**Homo sapiens TCAF1 – TRPM8 channel-associated factor 1 (entries 1 to 292 of 585)**

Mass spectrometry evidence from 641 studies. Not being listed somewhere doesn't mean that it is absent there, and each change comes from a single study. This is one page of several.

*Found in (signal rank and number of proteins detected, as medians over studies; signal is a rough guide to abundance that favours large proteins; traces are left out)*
* SK-MEL-28 cells; rank 530 of 11000 (1 study)
* 1321N1 cells; rank 800 of 11000 (1 study)
* HEL cells; rank 740 of 5500 (1 study)
* ES-2 cells; rank 750 of 4800 (1 study)
* placental villi (Homo sapiens with Zika virus); rank 630 of 3200 (1 study)
* MRC-5 cells (Homo sapiens with Simian adenovirus Y25 with Severe acute respiratory syndrome coronavirus 2); rank 900 of 5900 (1 study)
* Huh7 cells (Homo sapiens with SARS coronavirus); rank 1100 of 6500 (1 study)
* placental villi; rank 760 of 3200 (1 study)
* bone marrow mesenchymal stem cells; rank 1000 of 5500 (2 studies, 100 to 1900)
* Huh7 cells; rank 1200 of 7500 (8 studies, middle half 1100 to 2800)
* MCF7 and T47D cells; rank 1200 of 7400 (1 study)
* MAST109 cells; rank 1400 of 8700 (1 study)
* MDA-MB-231-LM2 cells; rank 1100 of 5600 (1 study)
* iPSC-derived neurons; rank 1300 of 6900 (5 studies, 710 to 2700)
* cardiac organoids; rank 1300 of 6600 (1 study)
* TIG-3 cells; rank 1300 of 6700 (1 study)
* 293T cells (Homo sapiens with Severe acute respiratory syndrome coronavirus 2); rank 1400 of 7600 (1 study)
* granulosa cells; rank 1100 of 4000 (4 studies, 88 to 1500)
* MO3.13 cells; rank 950 of 3200 (1 study)
* 293T cells; rank 1500 of 7600 (1 study)
* SK-MEL-147 cells; rank 1500 of 8000 (1 study)
* MRC-5 cells; rank 1200 of 4700 (2 studies, 800 to 1600)
* prostate tumor orthograft (Homo sapiens with Mus musculus); rank 890 of 2700 (1 study)
* Huh7 cells (Homo sapiens with MERS coronavirus); rank 1400 of 6900 (1 study)
* SK-MEL-2 cells; rank 1600 of 8000 (1 study)
* Huh7 cells (Homo sapiens with Severe acute respiratory syndrome coronavirus 2); rank 1400 of 5900 (2 studies, 1000 to 1700)
* BLM cells; rank 1600 of 7700 (1 study)
* 1BR3-hTERT cells; rank 1500 of 7400 (1 study)
* mammary xenograft tumor (Homo sapiens with Mus musculus); rank 1600 of 8100 (1 study)
* Mast97 cells; rank 1700 of 8700 (1 study)
* iPSC-derived neural cells; rank 1700 of 8300 (1 study)
* LPS141 cells; rank 1700 of 8200 (1 study)
* lentoid bodies; rank 1800 of 8700 (1 study)
* LS1034 cells; rank 1700 of 7900 (1 study)
* placenta; rank 780 of 1600 (1 study)
* LNCaP AI cells; rank 1600 of 6700 (1 study)
* induced neurons; rank 1500 of 5900 (5 studies, 1100 to 2200)
* neuroblastoma cells; rank 1300 of 3800 (1 study)
* iPSC-derived dopaminergic neurons; rank 1900 of 8800 (1 study)
* T-REx-293 cells; rank 1700 of 7100 (2 studies, 1100 to 2400)
* ovarian clear cell carcinoma cells; rank 1600 of 6100 (1 study)
* renal proximal tubular epithelial cells (Homo sapiens with BK polyomavirus); rank 1800 of 7500 (1 study)
* BE(2)-C cells; rank 1600 of 5400 (2 studies)
* pluripotent stem cell-derived neurons; rank 1400 of 4100 (1 study)
* CHP-212 cells; rank 940 of 1900 (1 study)
* cholangiocytes; rank 1900 of 7500 (1 study)
* Huh1 cells; rank 1600 of 5900 (2 studies, 1500 to 1800)
* NCI-H1975 cells; rank 1600 of 5500 (2 studies, 1500 to 1700)
* MNT-1 cells; rank 1700 of 5800 (2 studies, 1000 to 2300)
* embryoid bodies; rank 1900 of 7200 (1 study)
* IGROV1 cells; rank 1600 of 5200 (1 study)
* SH-SY5Y cells; rank 2000 of 7300 (14 studies, middle half 1800 to 2100)
* U-87 MG cells; rank 2000 of 7400 (3 studies, 820 to 2400)
* UMRC-2 cells; rank 1100 of 2400 (1 study)
* NCH82 cells; rank 1200 of 2600 (1 study)
* mammary epithelial and breast cancer cell lines; rank 1500 of 4300 (1 study)
* renal proximal tubular epithelial cells; rank 2000 of 7500 (1 study)
* iPSC-derived neuronal cells; rank 2100 of 7600 (1 study)
* placenta barrier model; rank 2000 of 7000 (1 study)
* NB1 cells; rank 2200 of 8300 (2 studies, 1400 to 2900)
* glioma stem cells; rank 2200 of 8500 (2 studies)
* KCNR cells; rank 2200 of 8700 (1 study)
* fibroblasts (Homo sapiens with Human betaherpesvirus 5); rank 2000 of 6900 (1 study)
* hTERT RPE-1 cells; rank 2000 of 7100 (3 studies, 110 to 2800)
* MOLT-4 cells; rank 1800 of 5600 (2 studies, 1600 to 2000)
* pancreatic β-like cell spheroids; rank 1200 of 2400 (1 study)
* IMR-32 cells; rank 1400 of 3200 (1 study)
* Ewing sarcoma cells; rank 2100 of 7300 (1 study)
* adrenal gland; rank 2100 of 6900 (2 studies, 1600 to 2600)
* prostate cancer cells; rank 2500 of 9600 (1 study)
* BT-474 cells; rank 1900 of 5800 (4 studies, 1100 to 2900)
* IMR-90 cells; rank 2200 of 7500 (1 study)
* Caco-2 cells; rank 1800 of 5200 (5 studies, 850 to 2100)
* bone marrow mesenchymal stromal cells; rank 1900 of 5800 (1 study)
* OVSAHO cells; rank 1800 of 5000 (1 study)
* low-grade serous ovarian cancer cells; rank 1500 of 3400 (1 study)
* iPSC-derived cardiac cells; rank 2100 of 6800 (1 study)
* SK-BR-3 cells; rank 1900 of 5600 (1 study)
* iPSC-derived cortical neurons; rank 1900 of 5500 (2 studies, 1300 to 2500)
* GSC456 glioblastoma stem cells; rank 2200 of 7000 (1 study)
* HPAC cells; rank 2000 of 6100 (1 study)
* EGI-1 cells; rank 2000 of 5800 (1 study)
* trophoblast stem cells; rank 1900 of 5200 (2 studies, 1500 to 2200)
* urothelial cells (Homo sapiens with BK polyomavirus); rank 2300 of 7500 (1 study)
* A549-ACE2 cells; rank 2000 of 5700 (2 studies, 1600 to 2400)
* LN-229 cells; rank 1200 of 2000 (2 studies, 740 to 1600)
* urothelial cells; rank 2300 of 7500 (1 study)
* T24 cells; rank 2300 of 7700 (2 studies, 1200 to 3500)
* HaCaT cells (Homo sapiens with Human alphaherpesvirus 1); rank 2000 of 5800 (1 study)
* RCC4 cells; rank 2200 of 6300 (1 study)
* A549-ACE2 cells (Homo sapiens with Severe acute respiratory syndrome coronavirus 2); rank 2100 of 5700 (2 studies, 1700 to 2400)
* kidney tubular epithelial cells; rank 2600 of 9200 (1 study)
* Flp-In T-REx 293 cells; rank 2500 of 8300 (1 study)
* SK-N-SH cells (Homo sapiens with Severe acute respiratory syndrome coronavirus 2); rank 1900 of 4600 (1 study)
* medulloblastoma tumor; rank 2500 of 8300 (1 study)
* WM239A cells; rank 2300 of 7200 (1 study)
* iPSC-derived myoblasts; rank 2100 of 5700 (1 study)
* melanoma cells; rank 2400 of 7400 (1 study)
* DAOY cells; rank 2200 of 5900 (2 studies, 1800 to 2500)
* HEK293 cells; rank 2300 of 7000 (34 studies, middle half 2000 to 3000)
* mesenchymal stem cells; rank 2400 of 6900 (2 studies, 2100 to 2700)
* TT cells; rank 2600 of 8100 (1 study)
* HEK293A cells; rank 1900 of 4400 (1 study)
* QBI-293 cells; rank 2400 of 7000 (1 study)
* epithelial cells; rank 1500 of 2900 (1 study)
* SNU-423 cells; rank 2300 of 6600 (1 study)
* medulloblastoma; rank 2500 of 7700 (2 studies, 2500 to 2600)
* brain organoids (Homo sapiens with Oropouche virus); rank 2100 of 5200 (1 study)
* A549 cells (Homo sapiens with Simian adenovirus Y25 with Severe acute respiratory syndrome coronavirus 2); rank 2300 of 6400 (1 study)
* glioblastoma cells; rank 2500 of 7200 (3 studies, 2100 to 2500)
* liver sinusoidal endothelial cells; rank 2400 of 6800 (1 study)
* HaCaT cells; rank 2700 of 8400 (3 studies, 1900 to 3500)
* SK-N-BE(2) cells; rank 2400 of 6600 (2 studies, 2100 to 2600)
* MCF-7 cells; rank 2400 of 6600 (19 studies, middle half 1800 to 3000)
* HCT116 cells; rank 2400 of 6700 (17 studies, middle half 2100 to 2600)
* BJ-5ta cells; rank 2300 of 6400 (1 study)
* Flp-In 293 cells; rank 2600 of 7700 (1 study)
* fibroblasts (Homo sapiens with Murine respirovirus); rank 2500 of 7300 (1 study)
* SK-N-BE(2) cells (Homo sapiens with Human alphaherpesvirus 3); rank 2200 of 5600 (1 study)
* U251 cells; rank 2400 of 6600 (2 studies, 1500 to 3300)
* MelJuSo cells; rank 2400 of 6700 (1 study)
* giant cell tumor of bone cells; rank 2500 of 7000 (1 study)
* HAP1 cells; rank 2500 of 7100 (10 studies, middle half 1700 to 3000)
* NCI-H2030 cells; rank 2700 of 7900 (1 study)
* RD cells; rank 2600 of 7700 (2 studies, 1900 to 3400)
* HFFF-TERT fibroblasts (Homo sapiens with Vaccinia virus); rank 2500 of 6900 (2 studies, 2200 to 2900)
* EA.hy926 cells; rank 2700 of 7900 (2 studies, 2500 to 2900)
* umbilical vein endothelial cells; rank 2300 of 5900 (2 studies, 530 to 4100)
* osteoblasts; rank 2500 of 7100 (1 study)
* RPTEC/TERT1 cells; rank 1900 of 4000 (1 study)
* MIA PaCa-2 cells; rank 2400 of 6100 (5 studies, 1800 to 3600)
* NIH:OVCAR-3 cells; rank 2100 of 4900 (1 study)
* HepG2 cells; rank 2500 of 7000 (16 studies, middle half 1900 to 2800)
* MEL202 R625G-DEG cells; rank 2700 of 7900 (1 study)
* Merkel cell carcinoma xenograft tumor (Homo sapiens with Mus musculus); rank 3200 of 11000 (1 study)
* U2OS cells; rank 2500 of 6600 (13 studies, middle half 2200 to 3500)
* SaOS-2 cells; rank 2600 of 7000 (1 study)
* brain; rank 2500 of 6300 (1 study)
* A431 cells; rank 2800 of 7900 (3 studies, 1600 to 4100)
* RS4;11 cells; rank 2400 of 5800 (1 study)
* pancreatic cancer cells; rank 2600 of 7000 (2 studies, 2200 to 3100)
* KGN cells; rank 2100 of 4600 (2 studies, 1100 to 3100)
* cancer-associated fibroblasts; rank 2600 of 6700 (2 studies, 2300 to 2900)
* mesangial cells; rank 2600 of 6800 (1 study)
* RKO cells; rank 2500 of 6500 (6 studies, 1800 to 4000)
* bladder cancer cell lines; rank 2200 of 4900 (1 study)
* K562 cells; rank 2600 of 6900 (19 studies, middle half 1900 to 2900)
* neural stem cells; rank 2900 of 8400 (2 studies, 2700 to 3100)
* HEK293T cells; rank 2400 of 5700 (35 studies, middle half 1600 to 2600)
* SCaBER cells; rank 2300 of 5400 (1 study)
* HT-1080 cells; rank 2900 of 8200 (3 studies, 2500 to 4000)
* LNCaP cells; rank 2500 of 6300 (5 studies, 1700 to 3400)
* Hep3B2.1-7 cells; rank 2600 of 6600 (1 study)
* HepaRG cells; rank 1600 of 2400 (1 study)
* Ishikawa cells; rank 2600 of 6800 (1 study)
* T47D cells; rank 2400 of 5700 (4 studies, 970 to 2900)
* HFFF-TERT fibroblasts; rank 2700 of 6900 (2 studies, 2200 to 3100)
* A-498 cells; rank 2800 of 7400 (1 study)
* skeletal muscle fibers; rank 1800 of 3200 (1 study)
* HUVEC-CS cells; rank 2500 of 5900 (1 study)
* LM2 cells; rank 2800 of 7400 (1 study)
* HEK293 Flp-In cells; rank 3000 of 8400 (1 study)
* DLD-1 cells; rank 2900 of 7800 (4 studies, 1700 to 3700)
* HCT-15 cells; rank 2400 of 5400 (1 study)
* HFFF2 cells (Homo sapiens with Human betaherpesvirus 5); rank 2700 of 6800 (1 study)
* cervical squamous cell carcinoma cells; rank 2600 of 6300 (1 study)
* hepatic stellate cells; rank 2600 of 6400 (1 study)
* WaGa cells (Homo sapiens with Merkel cell polyomavirus); rank 2100 of 4200 (1 study)
* 22Rv1 cells; rank 2600 of 6300 (4 studies, 1400 to 3400)
* D283 Med cells; rank 3300 of 9600 (1 study)
* double-positive cells; rank 2500 of 5800 (1 study)
* fibroblasts; rank 2800 of 6800 (5 studies, 1300 to 3100)
* pancreatic duct-like organoids; rank 2400 of 5200 (2 studies, 2100 to 2800)
* Caco-2 cells (Homo sapiens with Severe acute respiratory syndrome coronavirus 2); rank 2400 of 5100 (4 studies, 1300 to 3100)
* OVCAR-3 cells; rank 3200 of 8700 (2 studies, 3000 to 3300)
* HFFF2 cells; rank 2800 of 6700 (1 study)
* hESC-derived organoids; rank 2900 of 7200 (1 study)
* Huh-7 Lunet cells; rank 1800 of 2700 (1 study)
* cerebral organoids; rank 2900 of 7200 (4 studies, 2400 to 4400)
* neurons; rank 2600 of 5800 (1 study)
* H441 cells; rank 3000 of 7700 (2 studies, 2900 to 3200)
* HepAD38 cells; rank 2300 of 4400 (1 study)
* dentate gyrus; rank 2400 of 4900 (1 study)
* osteosarcoma cells; rank 2900 of 7100 (1 study)
* A673 cells; rank 2800 of 6300 (1 study)
* iPSC-derived midbrain dopaminergic neurons; rank 2900 of 6800 (2 studies, 2600 to 3100)
* UM-UC-3 cells; rank 2200 of 4100 (2 studies, 2000 to 2400)
* SW480 cells; rank 3000 of 7400 (6 studies, 2300 to 4500)
* iPSC-derived endothelial cells; rank 2900 of 6700 (1 study)
* Panc 10.05 cells; rank 2600 of 5500 (1 study)
* AsPC-1 cells; rank 2900 of 6700 (1 study)
* OE19 cells; rank 2000 of 3200 (1 study)
* embryonic stem cells; rank 3400 of 9300 (2 studies, 2900 to 3900)
* MDA-MB-468 cells; rank 2800 of 6200 (4 studies, 1400 to 3200)
* A549 cells; rank 2900 of 6900 (19 studies, middle half 2400 to 3300)
* iPSC-derived astrocytes (Homo sapiens with JC polyomavirus); rank 3100 of 7600 (1 study)
* SW1990 cells; rank 3000 of 7000 (1 study)
* synovial fibroblasts; rank 2800 of 6000 (1 study)
* SCC13 cells; rank 2400 of 4400 (1 study)
* HFFF-TERT fibroblasts (Homo sapiens with human cytomegalovirus); rank 2700 of 5800 (1 study)
* foreskin fibroblasts; rank 3100 of 7200 (1 study)
* OV81.2 cells; rank 3100 of 7200 (1 study)
* Huh7 xenograft tumor (Homo sapiens with Mus musculus); rank 2400 of 4400 (1 study)
* MDA-MB-231 cells; rank 2800 of 5900 (18 studies, middle half 1900 to 3200)
* pancreatic islets; rank 2800 of 5800 (2 studies, 2500 to 3100)
* SNU-C5 cells (Homo sapiens with Escherichia coli); rank 3500 of 9100 (1 study)
* diffuse intrinsic pontine glioma cells; rank 2300 of 4100 (1 study)
* GAMG cells; rank 3000 of 7000 (2 studies, 3000 to 3100)
* A1847 cells; rank 2400 of 4400 (1 study)
* AC16 cells; rank 2900 of 6500 (2 studies, 2800 to 3100)
* A375 cells; rank 3100 of 7100 (6 studies, 2100 to 5300)
* ARPE-19 cells; rank 3400 of 8300 (1 study)
* liver; rank 3000 of 6500 (2 studies, 2600 to 3400)
* SK-OV-3 cells; rank 2600 of 4900 (1 study)
* SNU-C5 cells; rank 3300 of 8000 (1 study)
* BeWo b30 cells; rank 2400 of 4000 (1 study)
* head and neck squamous cell carcinoma tumor; rank 3600 of 9200 (1 study)
* A2780 cells; rank 3200 of 7300 (3 studies, 3100 to 3400)
* KM12C cells; rank 3100 of 6800 (1 study)
* SUM159PT cells; rank 2800 of 5600 (5 studies, 1100 to 3700)
* SW620 cells; rank 3100 of 6700 (4 studies, 2300 to 4900)
* skeletal muscle; rank 2700 of 5100 (1 study)
* SK-N-BE(2)-C cells; rank 2600 of 4700 (1 study)
* RPE1 cells; rank 2700 of 5100 (2 studies, 2700 to 2800)
* H460 cells; rank 3100 of 6500 (1 study)
* cultured cancer cells; rank 3500 of 8300 (1 study)
* gingival fibroblasts (Homo sapiens with Human alphaherpesvirus 1); rank 2800 of 5200 (1 study)
* midbrain organoids; rank 3100 of 6300 (1 study)
* SK-N-SH cells; rank 2200 of 3300 (1 study)
* BT-549 cells; rank 3300 of 7000 (3 studies, 2300 to 3300)
* HMC3 cells; rank 3500 of 8100 (2 studies, 3300 to 3700)
* sperm; rank 3200 of 6800 (2 studies, 1900 to 4500)
* KURAMOCHI cells; rank 2800 of 5100 (1 study)
* choroid plexus organoids; rank 3100 of 6300 (1 study)
* H1299 cells; rank 3400 of 7500 (2 studies, 3200 to 3600)
* LX-2 cells; rank 3400 of 7300 (2 studies, 3200 to 3500)
* MCF10A cells; rank 3400 of 7300 (4 studies, 1400 to 4900)
* HCCLM3 cells; rank 3000 of 5800 (1 study)
* VCaP cells; rank 3200 of 6300 (2 studies, 3100 to 3200)
* kidney endothelial cells; rank 3700 of 8500 (1 study)
* ACHN cells; rank 2300 of 3400 (1 study)
* CHME3 cells; rank 2500 of 3800 (1 study)
* brain endothelial cells; rank 3700 of 8500 (1 study)
* prefrontal cortex; rank 3700 of 8500 (1 study)
* HPNE cells; rank 2900 of 4900 (1 study)
* iPSC-derived astrocytes; rank 3400 of 6900 (3 studies, 2900 to 3400)
* neural progenitor cells; rank 3500 of 7300 (3 studies, 3200 to 3900)
* HUVEC; rank 3500 of 7500 (4 studies, 2600 to 4000)
* HD-MB03 cells; rank 2700 of 4300 (2 studies, 2100 to 3200)
* hepatocytes; rank 2900 of 5200 (2 studies, 2600 to 3300)
* telencephalic organoids; rank 3200 of 5900 (1 study)
* lymphoma cell lines; rank 3900 of 9100 (1 study)
* blood outgrowth endothelial cells; rank 3800 of 8300 (1 study)
* lung endothelial cells; rank 3800 of 8500 (1 study)
* valve interstitial cells; rank 3600 of 7600 (1 study)
* coronary artery smooth muscle cells; rank 2600 of 3800 (1 study)
* A549 cells (Homo sapiens with Influenza B virus); rank 3000 of 5300 (1 study)
* MFM223 and MDA-MB-231 cells; rank 3400 of 6900 (1 study)
* NB4 cells; rank 3200 of 6000 (1 study)
* liver endothelial cells; rank 3800 of 8400 (1 study)
* dermal microvascular endothelial cells; rank 3400 of 6700 (2 studies, 3300 to 3500)
* MDA-MB-415 cells; rank 2700 of 4000 (1 study)
* AGS cells; rank 3400 of 6500 (2 studies, 3100 to 3600)
* KM12L4a cells; rank 3200 of 5600 (1 study)
* OKF6/TERT1 cells; rank 2700 of 4100 (1 study)
* CaOV3 cells; rank 3000 of 5000 (1 study)
* cardiac endothelial cells; rank 3900 of 8400 (1 study)
* A549 cells (Homo sapiens with Influenza A virus); rank 3900 of 8600 (3 studies, 3600 to 3900)
* NALM-6 cells; rank 3800 of 8100 (1 study)
* HFFF-TERT fibroblasts (Homo sapiens with Human betaherpesvirus 5); rank 3600 of 7000 (2 studies, 2600 to 4500)
* K029A cells; rank 3500 of 6600 (1 study)
* MM.1S cells; rank 3600 of 7000 (3 studies, 3300 to 4900)
* aortic endothelial cells; rank 4000 of 8600 (1 study)
* LGG275 astrocytoma cells; rank 3100 of 5300 (1 study)
* breast tumor; rank 3200 of 5400 (2 studies, 2800 to 3500)
* SK-MEL-239 cells; rank 3000 of 4700 (1 study)
* HT-29 cells; rank 3800 of 7500 (5 studies, 2100 to 4500)
* KM12 cells; rank 3600 of 6700 (1 study)
* induced pluripotent stem cells; rank 3900 of 7900 (10 studies, middle half 3600 to 4100)
* iPSC-derived midbrain progenitor cells; rank 3600 of 6700 (1 study)
* pancreatic stellate cells; rank 2900 of 4200 (1 study)
* KYSE-270 cells; rank 4000 of 8300 (1 study)
* fibroblasts (Homo sapiens with human cytomegalovirus); rank 3600 of 6600 (1 study)
* HFF-1 cells; rank 3200 of 5400 (3 studies, 2300 to 3500)
* PC-3 cells; rank 3700 of 7200 (4 studies, 3100 to 5000)
* skin fibroblasts; rank 2900 of 4400 (3 studies, 2600 to 5700)
* pancreatic neuroendocrine neoplasm; rank 3700 of 7000 (1 study)
* SU.86.86 cells; rank 3900 of 7900 (1 study)
* brain microvascular endothelial cells; rank 3200 of 5100 (4 studies, 2800 to 4600)
* OV231 cells; rank 3800 of 7200 (1 study)
* DU145 cells; rank 3500 of 6200 (2 studies, 2800 to 4200)
* Calu-3 cells; rank 3800 of 7400 (2 studies, 2500 to 5200)